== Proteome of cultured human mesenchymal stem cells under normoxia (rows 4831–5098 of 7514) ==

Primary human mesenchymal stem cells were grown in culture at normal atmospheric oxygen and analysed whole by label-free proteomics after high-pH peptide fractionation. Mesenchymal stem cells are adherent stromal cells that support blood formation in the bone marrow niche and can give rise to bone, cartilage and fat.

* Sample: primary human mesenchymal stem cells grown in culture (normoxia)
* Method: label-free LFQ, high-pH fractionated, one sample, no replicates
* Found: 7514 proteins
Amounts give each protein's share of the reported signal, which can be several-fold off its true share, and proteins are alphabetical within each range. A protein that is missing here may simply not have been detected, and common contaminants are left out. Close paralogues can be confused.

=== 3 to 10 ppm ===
gene name	accession	name
ABCD1	P33897	ATP-binding cassette sub-family D member 1
ACOT8	O14734	Acyl-coenzyme A thioesterase 8
ACTR8	Q9H981	Actin-related protein 8
ADAM12	O43184	Disintegrin and metalloproteinase domain-containing protein 12
ADAMTS1	Q9UHI8	A disintegrin and metalloproteinase with thrombospondin motifs 1
AGFG2	O95081	Arf-GAP domain and FG repeat-containing protein 2
AGO3	Q9H9G7	Protein argonaute-3
AHCYL2	Q96HN2	Adenosylhomocysteinase 3
AJUBA	Q96IF1	LIM domain-containing protein ajuba
ALDH1A3	P47895	Retinaldehyde dehydrogenase 3
AMPD3	Q01432	AMP deaminase 3
ANGPTL2	Q9UKU9	Angiopoietin-related protein 2
ANKRD35	Q8N283	Ankyrin repeat domain-containing protein 35
ANTXR1	Q9H6X2	Anthrax toxin receptor 1
APOBEC3G	Q9HC16	DNA dC->dU-editing enzyme APOBEC-3G
ARHGAP9	Q9BRR9	Rho GTPase-activating protein 9
ARID3A	Q99856	AT-rich interactive domain-containing protein 3A
ARMCX1	Q9P291	Armadillo repeat-containing X-linked protein 1
ASPM	Q8IZT6	Abnormal spindle-like microcephaly-associated protein
ATF2	P15336	Cyclic AMP-dependent transcription factor ATF-2
ATG2B	Q96BY7	Autophagy-related protein 2 homolog B
ATG9A	Q7Z3C6	Autophagy-related protein 9A
ATPAF1	Q5TC12	ATP synthase mitochondrial F1 complex assembly factor 1
BCL9L	Q86UU0	B-cell CLL/lymphoma 9-like protein
BET1	O15155	BET1 homolog
BORCS6	Q96GS4	BLOC-1-related complex subunit 6
C3orf38	Q5JPI3	Uncharacterized protein C3orf38
C5orf24	Q7Z6I8	UPF0461 protein C5orf24
CA13	Q8N1Q1	Carbonic anhydrase 13
CACTIN	Q8WUQ7	Splicing factor Cactin
CARD6	Q9BX69	Caspase recruitment domain-containing protein 6
CARS2	Q9HA77	Probable cysteine--tRNA ligase, mitochondrial
CBX8	Q9HC52	Chromobox protein homolog 8
CCDC71L	Q8N9Z2	Coiled-coil domain-containing protein 71L
CCNDBP1	O95273	Cyclin-D1-binding protein 1
CCP110	O43303	Centriolar coiled-coil protein of 110 kDa
CD276	Q5ZPR3	CD276 antigen
CEP152	O94986	Centrosomal protein of 152 kDa
CEP290	O15078	Centrosomal protein of 290 kDa
CEP55	Q53EZ4	Centrosomal protein of 55 kDa
CEP97	Q8IW35	Centrosomal protein of 97 kDa
CHAF1B	Q13112	Chromatin assembly factor 1 subunit B
CHCHD1	Q96BP2	Small ribosomal subunit protein mS37
CLASRP	Q8N2M8	CLK4-associating serine/arginine rich protein
CMSS1	Q9BQ75	Protein CMSS1
CRELD1	Q96HD1	Protein disulfide isomerase CRELD1
CTSK	P43235	Cathepsin K
CUSTOS	Q96C57	Protein CUSTOS
DACH1	Q9UI36	Dachshund homolog 1
DENND4A	Q7Z401	C-myc promoter-binding protein
DHCR7	Q9UBM7	7-dehydrocholesterol reductase
DHX32	Q7L7V1	Putative pre-mRNA-splicing factor ATP-dependent RNA helicase DHX32
DNAH1	Q9P2D7	Dynein axonemal heavy chain 1
DNAJC17	Q9NVM6	DnaJ homolog subfamily C member 17
DYNLL2	Q96FJ2	Dynein light chain 2, cytoplasmic
E2F4	Q16254	Transcription factor E2F4
EMB	Q6PCB8	Embigin
ENO3	P13929	Beta-enolase
EOGT	Q5NDL2	EGF domain-specific O-linked N-acetylglucosamine transferase
EPHB2	P29323	Ephrin type-B receptor 2
ERC2	O15083	ERC protein 2
ESS2	Q96DF8	Splicing factor ESS-2 homolog
FAM8A1	Q9UBU6	Protein FAM8A1
FANCI	Q9NVI1	Fanconi anemia group I protein
FBXO38	Q6PIJ6	F-box only protein 38
FBXO7	Q9Y3I1	F-box only protein 7
FBXW9	Q5XUX1	F-box/WD repeat-containing protein 9
FGD3	Q5JSP0	FYVE, RhoGEF and PH domain-containing protein 3
FGFR1OP2	Q9NVK5	FGFR1 oncogene partner 2
FIG4	Q92562	Polyphosphoinositide phosphatase
GCNT1	Q02742	Beta-1,3-galactosyl-O-glycosyl-glycoprotein beta-1,6-N-acetylglucosaminyltransferase
GCSAML	Q5JQS6	Germinal center-associated signaling and motility-like protein
GEMIN7	Q9H840	Gem-associated protein 7
GLE1	Q53GS7	mRNA export factor GLE1
GMPR	P36959	GMP reductase 1
GNG10	P50151	Guanine nucleotide-binding protein G(I)/G(S)/G(O) subunit gamma-10
GPR89B/GPR89A	P0CG08	Golgi pH regulator B
GTF2H3	Q13889	General transcription factor IIH subunit 3
GUF1	Q8N442	Translation factor GUF1, mitochondrial
H1-1	Q02539	Histone H1.1
HAPLN1	P10915	Hyaluronan and proteoglycan link protein 1
HARS2	P49590	Histidine--tRNA ligase, mitochondrial
HAUS1	Q96CS2	HAUS augmin-like complex subunit 1
HAX1	O00165	HCLS1-associated protein X-1
HCCS	P53701	Holocytochrome c-type synthase
HDAC4	P56524	Histone deacetylase 4
HIP1R	O75146	Huntingtin-interacting protein 1-related protein
HIRIP3	Q9BW71	HIRA-interacting protein 3
HLCS	P50747	Biotin--protein ligase
HMGN3	Q15651	High mobility group nucleosome-binding domain-containing protein 3
HSH2D	Q96JZ2	Hematopoietic SH2 domain-containing protein
IGHG2	P01859	Immunoglobulin heavy constant gamma 2
IGHMBP2	P38935	DNA-binding protein SMUBP-2
IKZF1	Q13422	DNA-binding protein Ikaros
INPP5B	P32019	Type II inositol 1,4,5-trisphosphate 5-phosphatase
IPO11	Q9UI26	Importin-11
IRS1	P35568	Insulin receptor substrate 1
ITGB3	P05106	Integrin beta-3
KANSL3	Q9P2N6	KAT8 regulatory NSL complex subunit 3
KAT7	O95251	Histone acetyltransferase KAT7
KATNIP	O60303	Katanin-interacting protein
KCTD9	Q7L273	BTB/POZ domain-containing protein KCTD9
KDM5A	P29375	Lysine-specific demethylase 5A
KDM5C	P41229	Lysine-specific demethylase 5C
KIF14	Q15058	Kinesin-like protein KIF14
KIF20B	Q96Q89	Kinesin-like protein KIF20B
KIF2C	Q99661	Kinesin-like protein KIF2C
KIN	O60870	DNA/RNA-binding protein KIN17
KYAT1	Q16773	Kynurenine--oxoglutarate transaminase 1
LGALS8	O00214	Galectin-8
LIG4	P49917	DNA ligase 4
LOXL1	Q08397	Lysyl oxidase homolog 1
LPCAT1	Q8NF37	Lysophosphatidylcholine acyltransferase 1
LPCAT2	Q7L5N7	Lysophosphatidylcholine acyltransferase 2
LRRC57	Q8N9N7	Leucine-rich repeat-containing protein 57
LRWD1	Q9UFC0	Leucine-rich repeat and WD repeat-containing protein 1
LYN	P07948	Tyrosine-protein kinase Lyn
MAN2A1	Q16706	Alpha-mannosidase 2
MAP3K2	Q9Y2U5	Mitogen-activated protein kinase kinase kinase 2
MED14	O60244	Mediator of RNA polymerase II transcription subunit 14
MILR1	Q7Z6M3	Allergin-1
MINDY3	Q9H8M7	Ubiquitin carboxyl-terminal hydrolase MINDY-3
MMTAG2	Q9BU76	Multiple myeloma tumor-associated protein 2
MRPL18	Q9H0U6	Large ribosomal subunit protein uL18m
MRPL23	Q16540	Large ribosomal subunit protein uL23m
MRPL33	O75394	Large ribosomal subunit protein bL33m
MRPL42	Q9Y6G3	Large ribosomal subunit protein mL42
MRPL49	Q13405	Large ribosomal subunit protein mL49
MRPL55	Q7Z7F7	Large ribosomal subunit protein mL55
MTMR3	Q13615	Phosphatidylinositol-3,5-bisphosphate 3-phosphatase MTMR3
MZT2A	Q6P582	Mitotic-spindle organizing protein 2A
NADSYN1	Q6IA69	Glutamine-dependent NAD(+) synthetase
NAV3	Q8IVL0	Neuron navigator 3
NCKAP1L	P55160	Nck-associated protein 1-like
NDUFAF3	Q9BU61	NADH dehydrogenase [ubiquinone] 1 alpha subcomplex assembly factor 3
NDUFAF4	Q9P032	NADH dehydrogenase [ubiquinone] 1 alpha subcomplex assembly factor 4
NDUFB3	O43676	NADH dehydrogenase [ubiquinone] 1 beta subcomplex subunit 3
NDUFB5	O43674	NADH dehydrogenase [ubiquinone] 1 beta subcomplex subunit 5, mitochondrial
NEK6	Q9HC98	Serine/threonine-protein kinase Nek6
NFU1	Q9UMS0	NFU1 iron-sulfur cluster scaffold homolog, mitochondrial
NME3	Q13232	Nucleoside diphosphate kinase 3
NOP9	Q86U38	Nucleolar protein 9
NPC1	O15118	NPC intracellular cholesterol transporter 1
NPRL2	Q8WTW4	GATOR1 complex protein NPRL2
NSMAF	Q92636	Protein FAN
NSMCE2	Q96MF7	E3 SUMO-protein ligase NSE2
NT5C3B	Q969T7	7-methylguanosine phosphate-specific 5'-nucleotidase
NUBPL	Q8TB37	Iron-sulfur cluster transfer protein NUBPL
NUDT16	Q96DE0	U8 snoRNA-decapping enzyme
NUS1	Q96E22	Dehydrodolichyl diphosphate synthase complex subunit NUS1
OBI1	Q5W0B1	ORC ubiquitin ligase 1
OLFML3	Q9NRN5	Olfactomedin-like protein 3
OSBPL2	Q9H1P3	Oxysterol-binding protein-related protein 2
OSGEPL1	Q9H4B0	tRNA N6-adenosine threonylcarbamoyltransferase, mitochondrial
OXSM	Q9NWU1	3-oxoacyl-[acyl-carrier-protein] synthase, mitochondrial
PBLD	P30039	Phenazine biosynthesis-like domain-containing protein
PDE5A	O76074	cGMP-specific 3',5'-cyclic phosphodiesterase
PEX13	Q92968	Peroxisomal membrane protein PEX13
PEX6	Q13608	Peroxisomal ATPase PEX6
PHC3	Q8NDX5	Polyhomeotic-like protein 3
PIP4P2	Q8N4L2	Type 2 phosphatidylinositol 4,5-bisphosphate 4-phosphatase
PLCG2	P16885	1-phosphatidylinositol 4,5-bisphosphate phosphodiesterase gamma-2
PLG	P00747	Plasminogen
PLP2	Q04941	Proteolipid protein 2
PLXDC2	Q6UX71	Plexin domain-containing protein 2
POLR1F	Q3B726	DNA-directed RNA polymerase I subunit RPA43
POLR3B	Q9NW08	DNA-directed RNA polymerase III subunit RPC2
POLRMT	O00411	DNA-directed RNA polymerase, mitochondrial
POP4	O95707	Ribonuclease P protein subunit p29
PPOX	P50336	Protoporphyrinogen oxidase
PPP2R3A	Q06190	Serine/threonine-protein phosphatase 2A regulatory subunit B'' subunit alpha
PREX1	Q8TCU6	Phosphatidylinositol 3,4,5-trisphosphate-dependent Rac exchanger 1 protein
PRNP	P04156	Major prion protein
PRR12	Q9ULL5	Proline-rich protein 12
PRR14	Q9BWN1	Proline-rich protein 14
PTAR1	Q7Z6K3	Protein prenyltransferase alpha subunit repeat-containing protein 1
PTBP2	Q9UKA9	Polypyrimidine tract-binding protein 2
PTCD1	O75127	Pentatricopeptide repeat-containing protein 1, mitochondrial
PTGR3	Q8N4Q0	Prostaglandin reductase 3
PTPRE	P23469	Receptor-type tyrosine-protein phosphatase epsilon
PUS10	Q3MIT2	tRNA pseudouridine synthase Pus10
PWWP2A	Q96N64	PWWP domain-containing protein 2A
PYROXD2	Q8N2H3	Pyridine nucleotide-disulfide oxidoreductase domain-containing protein 2
R3HDM4	Q96D70	R3H domain-containing protein 4
RAB11FIP3	O75154	Rab11 family-interacting protein 3
RAB2B	Q8WUD1	Ras-related protein Rab-2B
RAB4B	P61018	Ras-related protein Rab-4B
RACGAP1	Q9H0H5	Rac GTPase-activating protein 1
RALGAPA1	Q6GYQ0	Ral GTPase-activating protein subunit alpha-1
RASGRP2	Q7LDG7	RAS guanyl-releasing protein 2
RCL1	Q9Y2P8	RNA 3'-terminal phosphate cyclase-like protein
RCSD1	Q6JBY9	CapZ-interacting protein
RFLNB	Q8N5W9	Refilin-B
RINT1	Q6NUQ1	RAD50-interacting protein 1
RIOX2	Q8IUF8	Ribosomal oxygenase 2
RP9	Q8TA86	Retinitis pigmentosa 9 protein
RPP38	P78345	Ribonuclease P protein subunit p38
RPS6KB2	Q9UBS0	Ribosomal protein S6 kinase beta-2
RUFY3	Q7L099	Protein RUFY3
RWDD1	Q9H446	RWD domain-containing protein 1
SAMD4B	Q5PRF9	Protein Smaug homolog 2
SESTD1	Q86VW0	SEC14 domain and spectrin repeat-containing protein 1
SHARPIN	Q9H0F6	Sharpin
SIAE	Q9HAT2	Sialate O-acetylesterase
SLC12A9	Q9BXP2	Solute carrier family 12 member 9
SLC27A1	Q6PCB7	Long-chain fatty acid transport protein 1
SLC44A1	Q8WWI5	Choline transporter-like protein 1
SMG7	Q92540	Nonsense-mediated mRNA decay factor SMG7
SMPD1	P17405	Sphingomyelin phosphodiesterase
SNRNP27	Q8WVK2	U4/U6.U5 small nuclear ribonucleoprotein 27 kDa protein
SNX29	Q8TEQ0	Sorting nexin-29
SRXN1	Q9BYN0	Sulfiredoxin-1
STAMBPL1	Q96FJ0	AMSH-like protease
STK3	Q13188	Serine/threonine-protein kinase 3
SUCO	Q9UBS9	SUN domain-containing ossification factor
SURF4	O15260	Surfeit locus protein 4
SYF2	O95926	Pre-mRNA-splicing factor SYF2
TAF4	O00268	Transcription initiation factor TFIID subunit 4
TANC2	Q9HCD6	Protein TANC2
TANGO2	Q6ICL3	Transport and Golgi organization protein 2 homolog
TAX1BP1	Q86VP1	Tax1-binding protein 1
TBPL1	P62380	TATA box-binding protein-like 1
TET3	O43151	Methylcytosine dioxygenase TET3
TFAP4	Q01664	Transcription factor AP-4
TFDP1	Q14186	Transcription factor Dp-1
TIMP2	P16035	Metalloproteinase inhibitor 2
TLK1	Q9UKI8	Serine/threonine-protein kinase tousled-like 1
TMEM11	P17152	Transmembrane protein 11, mitochondrial
TMEM115	Q12893	Transmembrane protein 115
TMEM237	Q96Q45	Transmembrane protein 237
TMEM33	P57088	Transmembrane protein 33
TONSL	Q96HA7	Tonsoku-like protein
TPD52L1	Q16890	Tumor protein D53
TPPP3	Q9BW30	Tubulin polymerization-promoting protein family member 3
TRAF3IP3	Q9Y228	TRAF3-interacting JNK-activating modulator
TRAF6	Q9Y4K3	TNF receptor-associated factor 6
TRAPPC13	A5PLN9	Trafficking protein particle complex subunit 13
TREX1	Q9NSU2	Three-prime repair exonuclease 1
TRIM24	O15164	Transcription intermediary factor 1-alpha
TRIM34	Q9BYJ4	E3 ubiquitin-protein ligase TRIM34
TSC22D2	O75157	TSC22 domain family protein 2
TSEN34	Q9BSV6	tRNA-splicing endonuclease subunit Sen34
TSPYL1	Q9H0U9	Testis-specific Y-encoded-like protein 1
TTC39C	Q8N584	Tetratricopeptide repeat protein 39C
TTC5	Q8N0Z6	Tetratricopeptide repeat protein 5
TTC7A	Q9ULT0	Tetratricopeptide repeat protein 7A
UBAC2	Q8NBM4	Ubiquitin-associated domain-containing protein 2
UBE2J1	Q9Y385	Ubiquitin-conjugating enzyme E2 J1
UIMC1	Q96RL1	BRCA1-A complex subunit RAP80
URB1	O60287	Nucleolar pre-ribosomal-associated protein 1
USP3	Q9Y6I4	Ubiquitin carboxyl-terminal hydrolase 3
VRK2	Q86Y07	Serine/threonine-protein kinase VRK2
WASF1	Q92558	Actin-binding protein WASF1
WDFY4	Q6ZS81	WD repeat- and FYVE domain-containing protein 4
WDR45	Q9Y484	WD repeat domain phosphoinositide-interacting protein 4
WDR91	A4D1P6	WD repeat-containing protein 91
WNT5A	P41221	Protein Wnt-5a
WRN	Q14191	Bifunctional 3'-5' exonuclease/ATP-dependent helicase WRN
YEATS2	Q9ULM3	YEATS domain-containing protein 2
ZCCHC24	Q8N2G6	Zinc finger CCHC domain-containing protein 24
ZFAT	Q9P243	Zinc finger protein ZFAT
ZNF217	O75362	Zinc finger protein 217
ZNF316	A6NFI3	Zinc finger protein 316
ZNF451	Q9Y4E5	E3 SUMO-protein ligase ZNF451
ZNF516	Q92618	Zinc finger protein 516
ZNF521	Q96K83	Zinc finger protein 521
ZNF592	Q92610	Zinc finger protein 592
ZNF667	Q5HYK9	Zinc finger protein 667